cfl2 (Cofilin 2 (Muscle)) in Danio rerio

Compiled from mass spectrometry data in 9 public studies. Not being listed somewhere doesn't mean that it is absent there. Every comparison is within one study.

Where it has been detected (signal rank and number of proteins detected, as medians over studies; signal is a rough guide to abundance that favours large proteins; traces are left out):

  larva | no. 140 of 6000 (1 study)
  liver | no. 310 of 5200 (1 study)
  PAC2 cells | no. 420 of 6400 (1 study)
  embryo | no. 460 of 4600 (2 studies, 180 to 740)
  ventricle | no. 650 of 5000 (1 study)
  atrium | no. 880 of 5300 (1 study)
  sperm | no. 890 of 4700 (1 study)
  heart atrium | no. 380 of 830 (1 study)
  larval trunk | no. 1700 of 5700 (1 study)

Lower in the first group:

  zebrafish PAC2 embryonic cell line cultured cells | day 28 (late stationary phase) vs day 4 (early exponential phase) | 1.6× (n=3)